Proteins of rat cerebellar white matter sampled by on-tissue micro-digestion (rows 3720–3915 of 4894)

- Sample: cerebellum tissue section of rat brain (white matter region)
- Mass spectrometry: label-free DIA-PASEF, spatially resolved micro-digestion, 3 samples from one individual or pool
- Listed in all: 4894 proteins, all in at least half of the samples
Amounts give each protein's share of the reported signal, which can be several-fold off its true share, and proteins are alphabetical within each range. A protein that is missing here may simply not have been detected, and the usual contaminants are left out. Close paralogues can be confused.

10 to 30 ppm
Golgi resident protein GCP60 (Acbd3); Long-chain-fatty-acid--CoA ligase 4 (Acsl4); Similar to cytoplasmic beta-actin (Predicted) (Actbl2); Adhesion G-protein coupled receptor G6 (Adgrg6); Ankyrin repeat and IBR domain-containing protein 1 (Ankib1); Anoctamin (Ano8); Rho GTPase-activating protein 12 (Arhgap12); Rho guanine nucleotide exchange factor 37 (Arhgef37); Arsenite methyltransferase (As3mt); Arginyl-tRNA--protein transferase 1 (Ate1); Calcium-transporting ATPase type 2C member 1 (Atp2c1); Lipid droplet-regulating VLDL assembly factor AUP1 (Aup1); Tyrosine-protein kinase BAZ1B (Baz1b); BEN domain containing 6 (Bend6); BET1 homolog (Bet1); BICD cargo adaptor 2 (Bicd2); Biogenesis of lysosome-related organelles complex 1 subunit 1 (Bloc1s1); receptor protein serine/threonine kinase (Bmpr2); BLOC-1-related complex subunit 6 (Borcs6); Similar to human chromosome 1 open reading frame 52 (C2h1orf52); Complement component C9 (C9); Opposite strand transcription unit to Stag3 (Castor2); Caveolin-1 (Cav1); Coiled-coil domain-containing protein 32 (Ccdc32); Coiled-coil domain-containing protein 50 (Ccdc50); Phosphatidate cytidylyltransferase 2 (Cds2); Secretogranin-1 (Chgb); Metal transporter (Cnnm3); Carboxypeptidase D (Cpd).
Cytoplasmic polyadenylation element binding protein 2 (Cpeb2); Copine-6 (Cpne6); Cpsf1; Cleavage and polyadenylation specificity factor subunit 6 (Cpsf6); Capping protein inhibiting regulator of actin dynamics (Cracd); CRACD like (Cracdl); Cysteine and glycine-rich protein 2 (Csrp2); Beta-catenin-like protein 1 (Ctnnbl1); CXXC-type zinc finger protein 5 (Cxxc5); Death-associated protein kinase 3 (Dapk3); DAZ-associated protein 1 (Dazap1); Diacylglycerol kinase iota (Dgki); Dihydroorotate dehydrogenase (quinone), mitochondrial (Dhodh); ATP synthase subunit s, mitochondrial (Dmac2l); DnaJ homolog subfamily C member 5 (Dnajc5); Dedicator of cytokinesis 10 (Dock10); Dual specificity protein phosphatase 10 (Dusp10); EH domain binding protein 1 (Ehbp1); Translation initiation factor eIF2B subunit beta (Eif2b2); ELAV-like protein 2 (Elavl2); Exocyst complex component 6 (Exoc6); Fatty-acid amide hydrolase 1 (Faah); Fas apoptotic inhibitory molecule 1 (Faim); Protein FAM234A (Fam234a); FAT atypical cadherin 1 (Fat1); F-box protein 42 (Fbxo42); F-box/WD repeat-containing protein 5 (Fbxw5); GRB2-associated and regulator of MAPK1 (Garem1); Glutamyl-tRNA(Gln) amidotransferase subunit C, mitochondrial (Gatc).
Non-lysosomal glucosylceramidase (Gba2); Glycine C-acetyltransferase (Gcat); ARF GTPase-activating protein GIT2 (Git2); Gldc; Glypican 4 (Gpc4); Glutamate receptor-interacting protein 2 (Grip2); Glutathione S-transferase A6 (Gsta6); General transcription factor IIF subunit 1 (Gtf2f1); HECT and RLD domain containing E3 ubiquitin protein ligase family member 1 (Herc1); Protein Hikeshi (Hikeshi); Hydroxymethylglutaryl-CoA lyase, mitochondrial (Hmgcl); Histidine-rich glycoprotein (Hrg); 11-beta-hydroxysteroid dehydrogenase 1 (Hsd11b1); 3-keto-steroid reductase/17-beta-hydroxysteroid dehydrogenase 7 (Hsd17b7); Heat shock 70 kDa protein 1A (Hspa1a/Hspa1b); Immunoglobulin superfamily member 21 (Igsf21); Pre-mRNA-splicing factor ISY1 homolog (Isy1); T-cell immunomodulatory protein (Itfg1); Intersectin 2 (Itsn2); Protein jagunal homolog 1 (Jagn1); Kelch repeat and BTB (POZ) domain containing 3 (Predicted), isoform CRA_a (Kbtbd3); Potassium voltage-gated channel subfamily A member 3 (Kcna3); G protein-activated inward rectifier potassium channel 1 (Kcnj3); KH domain-containing, RNA-binding, signal transduction-associated protein 3 (Khdrbs3); Kinase D-interacting substrate of 220 kDa (Kidins220); Kinase suppressor of ras 1 (Ksr1); leucine--tRNA ligase (Lars2); Lipoyl amidotransferase LIPT1, mitochondrial (Lipt1); Lipase maturation factor 2 (Lmf2).
non-specific serine/threonine protein kinase (Lmtk2); palmitoyl-protein hydrolase (Lyplal1); Membrane-associated guanylate kinase, WW and PDZ domain-containing protein 1 (Magi1); Membrane-associated guanylate kinase, WW and PDZ domain-containing protein 3 (Magi3); Microtubule-associated protein 7 (Map7); Microtubule-associated protein 9 (Map9); Mitoguardin 1 (Miga1); Vacuolar fusion protein MON1 homolog (Mon1a); Small ribosomal subunit protein uS5m (Mrps5); Exosome RNA helicase MTR4 (Mtrex); N-alpha-acetyltransferase 50 (Naa50); NHS-like 2 (Nhsl2); Nucleolar protein 16 (Nop16); BDNF/NT-3 growth factors receptor (Ntrk2); Cytosolic Fe-S cluster assembly factor NUBP1 (Nubp1); RCG22822 (Nudt11); NAD-capped RNA hydrolase NUDT12 (Nudt12); Nucleoredoxin (Nxn); Protein odr-4 homolog (Odr4); Phenazine biosynthesis-like domain-containing protein (Pbld); mRNA (2'-O-methyladenosine-N(6)-)-methyltransferase (Pcif1); Peroxisomal ATPase PEX1 (Pex1); 5-phosphohydroxy-L-lysine phospho-lyase (Phykpl); PRKCA-binding protein (Pick1); 85/88 kDa calcium-independent phospholipase A2 (Pla2g6); Pleckstrin homology domain containing A7 (Plekha7); Pleckstrin homology domain-containing family M member 2 (Plekhm2); Phospholipid transfer protein (Pltp); DNA-directed RNA polymerases I and III subunit RPAC1 (Polr1c).
inorganic diphosphatase (Ppa2); Inositol hexakisphosphate and diphosphoinositol-pentakisphosphate kinase 1 (Ppip5k1); 5'-AMP-activated protein kinase subunit beta-2 (Prkab2); Protein kinase C iota type (Prkci); Protein kinase C theta type (Prkcq); Protein arginine N-methyltransferase 3 (Prmt3); U4/U6 small nuclear ribonucleoprotein Prp4 (Prpf4); Proline-rich transmembrane protein 2 (Prrt2); Tyrosine-protein phosphatase non-receptor type 1 (Ptpn1); Ras-related protein Rab-34 (Rab34); Rab-3A-interacting protein (Rab3ip); small monomeric GTPase (Rab5b); Rab-like protein 3 (Rabl3); RB1-inducible coiled-coil protein 1 (Rb1cc1); RNA-binding protein 5 (Rbm5); Regulator of G-protein signaling 3 (Rgs3); RIMS-binding protein 2 (Rimbp2); N-acetylaspartylglutamate synthase (Rimkla); E3 ubiquitin protein ligase (Rnf20_predicted); E3 ubiquitin-protein ligase RNF220 (Rnf220); RBR-type E3 ubiquitin transferase (Rnf31); E3 ubiquitin-protein ligase BRE1B (Rnf40); Large ribosomal subunit protein eL20 (Rpl18a); Large ribosomal subunit protein eL29 (Rpl29); Small ribosomal subunit protein eS17 (Rps17); Sterile alpha motif domain-containing protein 14 (Samd14); Secernin-2 (Scrn2); Signal peptidase complex catalytic subunit SEC11A (Sec11a); SEC24 homolog B, COPII coat complex component (Sec24b).
Protein transport protein Sec61 subunit beta (Sec61b); Semaphorin-4B (Sema4b); Corticosteroid-binding globulin (Serpina6); Splicing factor 3B subunit 4 (Sf3b4); Splicing factor 3B subunit 5 (Sf3b5); SLAIN motif family, member 1 (Slain1); Solute carrier family 22 member 23 (Slc22a23); Sodium bicarbonate cotransporter 3 (Slc4a7); Large neutral amino acids transporter small subunit 2 (Slc7a8); Sarcolemmal membrane-associated protein (Slmap); Mothers against decapentaplegic homolog 1 (Smad1); Sorbin and SH3 domain-containing protein 2 (Sorbs2); Uncharacterized protein (Spata33); A-kinase anchor protein SPHKAP (Sphkap); Double-stranded RNA-binding protein Staufen homolog 2 (Stau2); non-specific serine/threonine protein kinase (Stk38); Stathmin-4 (Stmn4); Spermatid perinuclear RNA-binding protein (Strbp); Dolichyl-diphosphooligosaccharide--protein glycosyltransferase subunit STT3A (Stt3a); Transcription elongation factor SPT5 (Supt5h); Transcription elongation factor SPT6 (Supt6h); Transforming, acidic coiled-coil containing protein 2 (Tacc2); TAP binding protein (Tapbp); TBC1 domain family, member 10a (Tbc1d10a); TBC1 domain family member 13 (Tbc1d13); Serine/threonine-protein kinase TBK1 (Tbk1); Transducin beta-like protein 2 (Tbl2); Teneurin-4 (Tenm4); THUMP domain-containing protein 1 (Thumpd1).
Mitochondrial import inner membrane translocase subunit Tim21 (Timm21); Transmembrane protein 43 (Tmem43); Transmembrane protein 63a (Tmem63a); Torsin-1A-interacting protein 1 (Tor1aip1); Tumor protein p53 binding protein, 2 (Tp53bp2); Tripartite motif-containing 36 (Trim36); RCG19966 (Tspyl4); Tetratricopeptide repeat protein 38 (Ttc38); Uncharacterized protein RGD1306256_predicted (Ttc9b); Tubulin--tyrosine ligase (Ttl); Protein tweety homolog (Ttyh3); Thioredoxin (Txn); Tymp; U2 snRNP-associated SURP motif-containing protein (U2surp); UBX domain-containing protein 4 (Ubxn4); Ufm1-specific protease 2 (Ufsp2); Vesicle transport protein USE1 (Use1); Ubiquitin carboxyl-terminal hydrolase 4 (Usp4); WASH complex subunit 3 (Washc3); WASH complex subunit 4 (Washc4); WD repeat domain 20 (Wdr20); 3'-5' RNA helicase YTHDC2 (Ythdc2).